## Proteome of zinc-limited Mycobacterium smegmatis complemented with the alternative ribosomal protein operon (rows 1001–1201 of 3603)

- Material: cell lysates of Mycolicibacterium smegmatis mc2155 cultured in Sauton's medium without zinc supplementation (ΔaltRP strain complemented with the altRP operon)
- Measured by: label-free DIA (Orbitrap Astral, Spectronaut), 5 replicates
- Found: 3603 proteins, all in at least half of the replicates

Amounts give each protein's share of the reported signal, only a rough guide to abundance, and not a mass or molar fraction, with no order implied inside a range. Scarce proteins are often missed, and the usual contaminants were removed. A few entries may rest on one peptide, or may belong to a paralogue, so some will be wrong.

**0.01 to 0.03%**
- argF – Ornithine carbamoyltransferase
- cobL – Precorrin-6Y C5,15-methyltransferase (Decarboxylating)
- cobN – Cobaltochelatase, CobN subunit
- disA – DNA integrity scanning protein DisA
- dprE1 – Decaprenylphosphoryl-beta-D-ribose oxidase
- dthD – D-threitol dehydrogenase
- fbiA – Phosphoenolpyruvate transferase
- fbpB – Diacylglycerol acyltransferase/mycolyltransferase Ag85B
- ftsH – ATP-dependent zinc metalloprotease FtsH
- gnd – 6-phosphogluconate dehydrogenase, decarboxylating
- hisE – Phosphoribosyl-ATP pyrophosphatase
- hpf – Ribosome hibernation promoting factor
- katA – catalase
- kdc – Alpha-keto-acid decarboxylase
- lon – Lon protease
- MSMEG_0020 – Periplasmic binding protein
- MSMEG_0049 – Pirin domain protein
- MSMEG_0129 – Cyclase/dehydrase family protein
- MSMEG_0146 – Mosc domain protein
- MSMEG_0303 – Alcohol dehydrogenase, zinc-containing
- MSMEG_0447 – Uncharacterized protein
- MSMEG_0504 – Carbohydrate kinase
- MSMEG_0593 – LUD domain-containing protein
- MSMEG_0688 – alanine transaminase
- MSMEG_0692 – Molecular chaperone
- MSMEG_0862 – Molybdopterin molybdenumtransferase
- MSMEG_0887 – Chorismate synthase
- MSMEG_0934 – Histidine kinase
- MSMEG_0939 – exopolyphosphatase
- MSMEG_0949 – HAD-superfamily protein subfamily protein IB hydrolase, TIGR01490
- MSMEG_1039 – Periplasmic binding protein
- MSMEG_1049 – Methyltransferase, UbiE/COQ5 family protein
- MSMEG_1051 – Immunogenic protein MPB64/MPT64
- MSMEG_1053 – Pyrrolo-quinoline quinone
- MSMEG_1272 – Ribosylglycohydrolase
- MSMEG_1428 – Glucose-methanol-choline oxidoreductase
- MSMEG_1548 – Propanediol utilization: dehydratase, medium subunit
- MSMEG_1655 – Hydrolase, alpha/beta fold family protein, putative
- MSMEG_1760 – Short-chain dehydrogenase/reductase SDR
- MSMEG_1940 – Hydrolase, alpha/beta fold family protein
- MSMEG_1991 – Isovaleryl-CoA dehydrogenase
- MSMEG_2037 – Luciferase-like domain-containing protein
- MSMEG_2070 – Acyl-CoA dehydrogenase family protein
- MSMEG_2207 – Probable acetyl-CoA acetyltransferase
- MSMEG_2357 – Cysteine desulfurase
- MSMEG_2360 – 4-coumarate:CoA ligase
- MSMEG_2402 – Dihydroxyacetone kinase
- MSMEG_2471 – Pyruvate dehydrogenase E1 component
- MSMEG_2593 – Gnat-family protein acetyltransferase
- MSMEG_2919 – 2-dehydropantoate 2-reductase
- MSMEG_2923 – Dehydrogenase/reductase SDR family protein member 1
- MSMEG_3297 – Transcriptional regulator, CadC
- MSMEG_3406 – Transcriptional regulator, TetR family protein
- MSMEG_3419 – Ferritin-like domain-containing protein
- MSMEG_3478 – Aminopyrimidine aminohydrolase
- MSMEG_3489 – SGNH hydrolase-type esterase domain-containing protein
- MSMEG_3596 – ATPase
- MSMEG_3630 – Transcriptional repressor, CopY family protein
- MSMEG_3910 – DinB-like domain-containing protein
- MSMEG_3994 – 3-oxoacyl-[acyl-carrier-protein] reductase MabA
- MSMEG_4084 – Dibenzothiophene monooxygenase
- MSMEG_4125 – Oxidoreductase, short chain dehydrogenase/reductase family protein
- MSMEG_4349 – Conserved hypothetical proline rich protein
- MSMEG_4358 – D-beta-hydroxybutyrate dehydrogenase
- MSMEG_4495 – CBS domain protein
- MSMEG_4579 – Phosphoglycerate mutase family protein
- MSMEG_4953 – Transcriptional regulator
- MSMEG_4969 – Two-component system response regulator
- MSMEG_4971 – Propionate 3-nitronate monooxygenase
- MSMEG_4977 – 3'(2'),5-bisphosphonucleoside 3'(2')-phosphohydrolase
- MSMEG_5087 – Cytokinin riboside 5'-monophosphate phosphoribohydrolase
- MSMEG_5102 – ABC transporter ATP-binding protein
- MSMEG_5126 – FO synthase
- MSMEG_5300 – Short-chain type dehydrogenase/reductase
- MSMEG_5520 – Luciferase-like domain-containing protein
- MSMEG_5531 – ABC transporter ATP-binding protein
- MSMEG_5736 – Cyclase/dehydrase
- MSMEG_5797 – DUF3073 domain-containing protein
- MSMEG_5873 – ABC transporter
- MSMEG_6329 – Glycolipid-binding family protein
- MSMEG_6362 – Quinone oxidoreductase
- MSMEG_6388 – Probable arabinosyltransferase B
- MSMEG_6425 – Rhodanese-like domain protein
- MSMEG_6519 – Pyridoxamine 5'-phosphate oxidase family protein
- MSMEG_6723 – Aminobenzoate synthetase
- MSMEG_6761 – Glycerol-3-phosphate dehydrogenase
- MSMEG_6784 – Beta-lactamase
- MSMEG_6822 – Beta-lactamase
- MSMEG_6892 – Replicative DNA helicase
- MSMEG_6942 – Membrane protein insertase YidC
- msrA – Peptide methionine sulfoxide reductase MsrA
- murA – UDP-N-acetylglucosamine 1-carboxyvinyltransferase
- nnrD – Bifunctional NAD(P)H-hydrate repair enzyme
- panE – 2-dehydropantoate 2-reductase
- pimA – Phosphatidyl-myo-inositol mannosyltransferase
- pks – Polyketide synthase
- prs – Ribose-phosphate pyrophosphokinase
- pxpA – 5-oxoprolinase subunit A
- rph – Ribonuclease PH
- rpmG1 – Large ribosomal subunit protein bL33A
- rpmH – Large ribosomal subunit protein bL34
- rpsK – Small ribosomal subunit protein uS11
- saeB – Putative ESX-1 scaffolding and assembly protein SaeB
- thpA – D-threitol-binding protein
- thrB – Homoserine kinase
- topoM – Topoisomerase subunit TopoM
- tsaD – tRNA N6-adenosine threonylcarbamoyltransferase

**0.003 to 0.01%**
- argR – Arginine repressor
- cds1 – L-cysteine desulfhydrase Cds1
- coaX – Type III pantothenate kinase
- cobB – Hydrogenobyrinate a,c-diamide synthase
- cobU – Adenosylcobinamide kinase
- deaD – ATP-dependent RNA helicase DeaD
- egtC – Gamma-glutamyl-hercynylcysteine sulfoxide hydrolase
- hemD – Uroporphyrinogen-III synthase
- hrcA – Heat-inducible transcription repressor HrcA
- kshA – 3-ketosteroid-9-alpha-monooxygenase, oxygenase component
- leuA – 2-isopropylmalate synthase
- MSMEG_0052 – Transcriptional regulator
- MSMEG_0091 – Transcriptional regulator
- MSMEG_0100 – Phosphotyrosine protein phosphatase ptpb
- MSMEG_0219 – RNA polymerase sigma factor
- MSMEG_0220 – Monoacylglycerol lipase
- MSMEG_0361 – beta-N-acetylhexosaminidase
- MSMEG_0368 – Alanine and proline rich protein
- MSMEG_0454 – GntR-family protein transcriptional regulator
- MSMEG_0546 – Methyltransferase type 12 domain-containing protein
- MSMEG_0607 – S-adenosyl-L-methionine-dependent methyltransferase
- MSMEG_0632 – Uncharacterized protein
- MSMEG_0672 – GAF domain-containing protein
- MSMEG_0682 – Mycothiol-dependent maleylpyruvate isomerase metal-binding domain-containing protein
- MSMEG_0740 – Glycosyl hydrolase family protein 76
- MSMEG_0836 – Putative glutamate--cysteine ligase 2-1
- MSMEG_0848 – NADH ubiquinone oxidoreductase subunit 5
- MSMEG_0917 – Transmembrane protein
- MSMEG_0975 – CobQ/CobB/MinD/ParA nucleotide binding domain-containing protein
- MSMEG_0983 – Two-component system response regulator
- MSMEG_1063 – EndoIII-related endonuclease
- MSMEG_1073 – Oxidoreductase, short-chain dehydrogenase/reductase family protein
- MSMEG_1089 – Uncharacterized protein
- MSMEG_1238 – Type III restriction enzyme, res subunit
- MSMEG_1417 – Glyoxalase family protein
- MSMEG_1663 – Transcriptional regulator, AsnC family protein
- MSMEG_1782 – Oxidoreductase, short chain dehydrogenase/reductase family protein
- MSMEG_1938 – Aminoglycoside phosphotransferase
- MSMEG_2174 – Superfamily protein I DNA or RNA helicase
- MSMEG_2417 – Metal-binding protein, possibly nucleic-acid binding protein
- MSMEG_2468 – L-carnitine dehydratase/bile acid-inducible protein F
- MSMEG_2487 – 4-aminobutyrate aminotransferase
- MSMEG_2488 – [NADP+] succinate-semialdehyde dehydrogenase
- MSMEG_2500 – Uncharacterized protein
- MSMEG_2739 – LGFP repeat protein
- MSMEG_2787 – Riboflavin biosynthesis protein RibD
- MSMEG_3040 – Beta-lactamase
- MSMEG_3045 – Integral membrane protein
- MSMEG_3144 – Membrane protein
- MSMEG_3259 – Dibenzothiophene monooxygenase
- MSMEG_3262 – L-xylulose reductase
- MSMEG_3663 – Oxidoreductase
- MSMEG_3689 – Sodium:solute symporter
- MSMEG_3741 – Transcriptional regulator
- MSMEG_3754 – TPR-repeat-containing protein
- MSMEG_3782 – Endoribonuclease L-PSP, putative
- MSMEG_3873 – Cobalamin biosynthesis protein cobIJ
- MSMEG_3904 – LppK protein
- MSMEG_4238 – N-acetyltransferase domain-containing protein
- MSMEG_4288 – Integral membrane protein
- MSMEG_4337 – Beta-lactamase
- MSMEG_4484 – Conserved transmembrane protein
- MSMEG_4489 – Uncharacterized protein
- MSMEG_4535 – Trehalase
- MSMEG_4652 – D-oliose 4-ketoreductase
- MSMEG_4698 – Thioesterase
- MSMEG_4713 – HpcH/HpaI aldolase/citrate lyase family protein
- MSMEG_4715 – Acyl-CoA dehydrogenase
- MSMEG_4739 – Methyltransferase
- MSMEG_4847 – Transcriptional regulator, TetR family protein
- MSMEG_4973 – Glyoxalase/bleomycin resistance protein/dioxygenase
- MSMEG_5017 – Lipoprotein
- MSMEG_5037 – Oxidoreductase, FAD-binding
- MSMEG_5125 – YceI like family protein
- MSMEG_5245 – Universal stress protein family protein
- MSMEG_5250 – CalR9 protein
- MSMEG_5328 – dUTPase
- MSMEG_5554 – Antar domain protein
- MSMEG_5558 – PASTA domain-containing protein
- MSMEG_5592 – Luciferase-like domain-containing protein
- MSMEG_5705 – Helicase XPB/Ssl2 N-terminal domain-containing protein
- MSMEG_5838 – TetR-family protein transcriptional regulator
- MSMEG_5999 – Short chain dehydrogenase
- MSMEG_6011 – Short chain dehydrogenase
- MSMEG_6163 – Rv3651-like N-terminal domain-containing protein
- MSMEG_6412 – Uncharacterized protein
- MSMEG_6597 – Hydrolase of the alpha/beta superfamily protein
- MSMEG_6602 – Oxidoreductase
- MSMEG_6733 – Hydrolase, carbon-nitrogen family protein
- sdhB – Succinate dehydrogenase iron-sulfur subunit
- selA – L-seryl-tRNA(Sec) selenium transferase
- thiS – Thiamine biosynthesis protein ThiS
- truA – tRNA pseudouridine synthase A
- uvrA – UvrABC system protein A